Nrbp1, Nuclear receptor-binding protein isoform X2, Mesocricetus auratus

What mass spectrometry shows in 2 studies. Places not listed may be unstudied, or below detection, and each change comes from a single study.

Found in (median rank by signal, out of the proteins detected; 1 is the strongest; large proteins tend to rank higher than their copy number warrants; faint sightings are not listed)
- inferior colliculus  no. 2200 of 5000 (1 study)
- BHK-21 cells  no. 4300 of 7000 (1 study)

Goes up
- 4 °C cold exposure vs 37 °C — hamster BHK-21 fibroblast cells — 1.3-fold (n=4)